== I79_022094 (Exosome component 10), Cricetulus griseus ==

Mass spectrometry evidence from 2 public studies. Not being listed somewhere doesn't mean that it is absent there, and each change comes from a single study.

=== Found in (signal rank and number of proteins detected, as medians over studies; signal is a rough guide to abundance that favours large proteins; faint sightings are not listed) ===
- CHO-K1 cells	no. 3000 of 5500 (1 study)
- CHO-K1GS cells	no. 3100 of 4700 (1 study)

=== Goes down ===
- stationary phase (168 h) vs exponential growth phase (96 h) [non-antibody-producing CHO-K1GS cells grown in shake-flask culture]: 1.6-fold (n=4)